**Protein content of the brain of high-fat-diet mice (1 to 334 of 3682)**

Male C57BL/6J mice were fed a high-fat diet with 60% of calories from lard for eight months until they showed diabetic glucose intolerance. Brain tissue was collected from animals that received no further treatment, as the reference group in a study of nicotinamide mononucleotide (NMN), a NAD+ precursor.

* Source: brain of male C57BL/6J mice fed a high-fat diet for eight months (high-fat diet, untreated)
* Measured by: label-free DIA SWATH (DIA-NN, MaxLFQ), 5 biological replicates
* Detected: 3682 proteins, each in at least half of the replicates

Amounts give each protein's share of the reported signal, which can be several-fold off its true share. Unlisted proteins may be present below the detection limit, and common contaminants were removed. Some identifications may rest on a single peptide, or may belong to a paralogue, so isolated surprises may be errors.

gene name	protein id	abundance (ppm)
Gapdh	P16858	15000
Ckb	Q04447	13000
Mdh2	P08249	12000
Hba	P01942	10000
Tuba4a	P68368	9200
Atp5f1a	Q03265	8100
Atp5f1b	P56480	7700
Dpysl2	O08553	7600
Ywhaz	P63101	7300
Stxbp1	O08599	6700
Mdh1	P14152	6400
Eno1	P17182	6400
Hspa8	P63017	6200
Pkm	P52480	5800
Ldhb	P16125	5700
Cltc	Q68FD5	5700
Aldoa	P05064	5600
Camk2a	P11798	5600
Plp1	P60202	5600
Tubb5	P99024	5000
Slc25a4	P48962	4900
Tubb4a	Q9D6F9	4800
Syn2	Q64332	4700
Tubb4b	P68372	4500
Atp1b1	P14094	4300
Ppp3ca	P63328	4300
Mbp	P04370	4100
Ckmt1	P30275	4100
Tubb2a	Q7TMM9	4000
Gnao1	P18872	3900
Slc25a5	P51881	3900
Tpi1	P17751	3900
Mtco2	P00405	3800
Uchl1	Q9R0P9	3800
Got1	P05201	3700
Rab3a	P63011	3700
Prdx5	P99029	3700
Ppia	P17742	3600
Slc25a3	Q8VEM8	3500
Mif	P34884	3400
Nefl	P08551	3400
Atp1a1	Q8VDN2	3300
Sncb	Q91ZZ3	3200
Nsf	P46460	3200
Ldha	P06151	3100
Stx1b	P61264	3000
Cs	Q9CZU6	2900
Got2	P05202	2900
Atp1a3	Q6PIC6	2900
Atp6v1a	P50516	2900
Glul	P15105	2800
Hbb-b1	P02088	2800
Atp5po	Q9DB20	2700
Syt1	P46096	2700
Prdx2	Q61171	2600
Slc1a2	P43006	2600
Mog	Q61885	2600
Pgam1	Q9DBJ1	2600
Syp	Q62277	2600
Cnp	P16330	2600
Eno2	P17183	2600
Gnb1	P62874	2500
Pebp1	P70296	2500
Dnm1	P39053	2500
Ina	P46660	2500
Pdha1	P35486	2500
Syn1	O88935	2500
Tubb3	Q9ERD7	2500
Ap2m1	P84091	2400
Cfl1	P18760	2400
Dnm3	Q8BZ98	2400
Hspe1	Q64433	2400
Septin5	Q9Z2Q6	2300
Dlat	Q8BMF4	2300
Hsp90ab1	P11499	2300
Aco2	Q99KI0	2300
Hk1	P17710	2300
Hsp90aa1	P07901	2300
Ywhag	P61982	2200
Pdhb	Q9D051	2100
Syngr1	O55100	2100
Ptprs	B0V2N1	2100
Cntn1	P12960	2100
Slc17a6	Q8BLE7	2100
Slc1a3	P56564	2100
Pgk1	P09411	2000
Ndufv1	Q91YT0	2000
Cox6c	Q9CPQ1	2000
Vdac1	Q60932	2000
Gstm1	P10649	1900
Ap2s1	P62743	1900
Aldoc	P05063	1900
Atp6v0a1	Q9Z1G4	1900
Acot7	Q91V12	1900
Camk2b	P28652	1900
Prdx6	O08709	1900
Atp6v1e1	P50518	1900
Syngr3	Q8R191	1900
Ndufa4	Q62425	1800
Cox4i1	P19783	1800
Atp6v0d1	P51863	1800
Cycs	P62897	1800
Cox6b1	P56391	1700
Dlst	Q9D2G2	1700
Synj1	Q8CHC4	1700
Alb	P07724	1700
Vcp	Q01853	1700
Pfn2	Q9JJV2	1700
Ywhae	P62259	1700
Gdi1	P50396	1700
Snap25	P60879	1700
Atp1a2	Q6PIE5	1700
Pafah1b2	Q61206	1600
Thy1	P01831	1600
Cox5a	P12787	1600
Atp5pd	Q9DCX2	1600
Arhgdia	Q99PT1	1600
Uqcrc1	Q9CZ13	1500
Vsnl1	P62761	1500
Cyc1	Q9D0M3	1500
Cox5b	P19536	1500
Glud1	P26443	1500
Dld	O08749	1500
Gnb2	P62880	1500
Atp5f1d	Q9D3D9	1500
Ap2b1	Q9DBG3	1500
Uqcrfs1	Q9CR68	1500
Metap1d	Q9CPW9	1500
Nefm	P08553	1500
Crmp1	P97427	1400
Gpi	P06745	1400
Slc25a11	Q9CR62	1400
Pcp4	P63054	1400
Ncam1	P13595	1400
Ak1	Q9R0Y5	1400
Septin3	Q9Z1S5	1400
Stmn1	P54227	1400
Atp5f1c	Q91VR2	1400
Rab10	P61027	1400
Clasp1	Q80TV8	1400
Ndufs1	Q91VD9	1400
Hspd1	P63038	1300
Ube2n	P61089	1300
Sptbn1	Q62261	1300
Nptn	P97300	1300
Hnrnpk	P61979	1300
Eno3	P21550	1300
Atp5pb	Q9CQQ7	1300
Map6	Q7TSJ2	1300
Tppp	Q7TQD2	1300
Atp6v1b2	P62814	1200
Mtatp8	P03930	1200
Idh3a	Q9D6R2	1200
Sirpa	P97797	1200
Ap2a1	P17426	1200
Pfn1	P62962	1200
Mapt	P10637	1200
Fh	P97807	1200
Ran	P62827	1200
Prdx1	P35700	1200
Sptan1	P16546	1200
Eef1a1	P10126	1200
Phyhip	Q8K0S0	1200
Gsto1	O09131	1200
Gda	Q9R111	1200
Uqcrb	Q9D855	1100
Tnr	Q8BYI9	1100
Suclg1	Q9WUM5	1100
Eef1a2	P62631	1100
Bcan	Q61361	1100
Ndrg2	Q9QYG0	1100
Amph	Q7TQF7	1100
Epb41l3	Q9WV92	1100
Ncdn	Q9Z0E0	1100
Basp1	Q91XV3	1100
Tubb6	Q922F4	1100
Sh3gl2	Q62420	1100
Uqcrq	Q9CQ69	1000
Slc6a11	P31650	1000
Atp5mf	P56135	1000
Sucla2	Q9Z2I9	1000
Map1a	Q9QYR6	1000
H4c1	P62806	1000
Slc25a22	Q9D6M3	1000
Rab24	P35290	1000
Arpc4	P59999	1000
Ndufs8	Q8K3J1	1000
Efhd2	Q9D8Y0	1000
Ca2	P00920	1000
Pura	P42669	1000
Prdx4	O08807	1000
Ndufa13	Q9ERS2	1000
Ywhab	Q9CQV8	1000
Ogdh	Q60597	990
Rtn1	Q8K0T0	990
Arpc1a	Q9R0Q6	980
Idh3g	P70404	980
Sod2	P09671	960
Septin7	O55131	960
Napg	Q9CWZ7	940
Wdr1	O88342	930
Ppp2r1a	Q76MZ3	930
Map2	P20357	930
Uba1	Q02053	920
Glo1	Q9CPU0	920
Gng2	P63213	900
Vdac2	Q60930	900
Ndufs3	Q9DCT2	900
Atp5f1e	P56382	890
Tagln3	Q9R1Q8	890
Atp6v1h	Q8BVE3	890
Hdgf	P51859	880
Cisd1	Q91WS0	870
Rab3d	P35276	870
Slc3a2	P10852	870
Slc25a12	Q8BH59	870
Clta	O08585	870
Fabp5	Q05816	870
Hint1	P70349	860
Ndufa6	Q9CQZ5	860
Mapre3	Q6PER3	860
Slc12a5	Q91V14	860
Hnrnpa2b1	O88569	850
Pvalb	P32848	850
Mag	P20917	850
Sod1	P08228	840
Tkt	P40142	840
Eif5	P59325	830
Gatd3	Q9D172	830
Arpc3	Q9JM76	820
Qdpr	Q8BVI4	820
Septin6	Q9R1T4	820
Fscn1	Q61553	820
Gdi2	Q61598	810
Epb41l2	O70318	810
Sdhb	Q9CQA3	800
Sdha	Q8K2B3	800
Uqcr10	Q8R1I1	800
Gpd2	Q64521	790
Slc7a8	Q9QXW9	790
Dctn1	O08788	790
Park7	Q99LX0	790
Ndufs2	Q91WD5	790
Hpca	P84075	780
Usp5	P56399	780
Dbn1	Q9QXS6	770
Gstm5	P48774	770
Bdh1	Q80XN0	770
Uqcrc2	Q9DB77	760
Arpc5l	Q9D898	750
Atp5pf	P97450	750
Otub1	Q7TQI3	750
Gfap	P03995	750
Ndufv2	Q9D6J6	740
Abat	P61922	740
Stip1	Q60864	730
Acat1	Q8QZT1	730
Mapk1	P63085	720
Hspa9	P38647	710
Ptprz1	B9EKR1	710
Nckap1	P28660	710
Ndufa10	Q99LC3	700
Coro1a	O89053	700
Ahcyl1	Q80SW1	700
Hspa12a	Q8K0U4	700
Ywhah	P68510	690
Ppp3r1	Q63810	690
Mgst3	Q9CPU4	690
Phb2	O35129	680
Fabp3	P11404	680
Gnai1	B2RSH2	670
Slc17a7	Q3TXX4	670
Dnm1l	Q8K1M6	670
Rab7a	P51150	670
Rab33b	O35963	670
Gna11	P21278	660
Pygb	Q8CI94	660
Phgdh	Q61753	650
Necap1	Q9CR95	650
Cox7a2	P48771	650
Add2	Q9QYB8	650
Ywhaq	P68254	650
Atp2b1	G5E829	650
Srsf3	P84104	650
Napb	P28663	640
Slc6a6	O35316	640
Calr	P14211	640
Vapa	Q9WV55	640
Rab15	Q8K386	630
Gls	D3Z7P3	630
Gpm6a	P35802	630
Ndufb10	Q9DCS9	630
Cltb	Q6IRU5	630
Eef1b	O70251	630
Hnrnpu	Q8VEK3	630
Eea1	Q8BL66	630
Tomm70	Q9CZW5	620
Vamp2	P63044	620
Arpc2	Q9CVB6	620
Ndufa5	Q9CPP6	620
Icam5	Q60625	620
Palm	Q9Z0P4	620
Ncald	Q91X97	620
Cse1l	Q9ERK4	610
Atp2b2	Q9R0K7	610
Tufm	Q8BFR5	610
Ptms	Q9D0J8	610
Bin1	O08539	610
Skp1	Q9WTX5	610
Gnl1	P36916	610
Prdx3	P20108	610
Ctsd	P18242	610
Snap91	Q61548	610
Arg1	Q61176	610
Ap2a2	P17427	610
Sfxn3	Q91V61	600
Acot13	Q9CQR4	600
Cadm3	Q99N28	600
Mpp7	Q8BVD5	590
Rac1	P63001	580
Nme1	P15532	580
Psmc3	O88685	580
Pacsin1	Q61644	580
Gng3	P63216	580
Lcp1	Q61233	580
Eef2	P58252	580
Rab1A	Rab1A	570
Cnot1	Q6ZQ08	570
Atp6v1c1	Q9Z1G3	570
Phb	Phb	570
Anxa6	P14824	570
Rab11b	P46638	570
Pfkm	P47857	570
Vdac3	Q60931	570

The list shows typical brain features: creatine kinase B, the synaptic proteins Stxbp1, Syn2, Rab3a and Stx1b, CaMKII alpha, and the myelin proteins Plp1 and Mbp. Tubulins and mitochondrial ATP synthase subunits are also prominent. Hemoglobin ranks high because the tissue contains blood.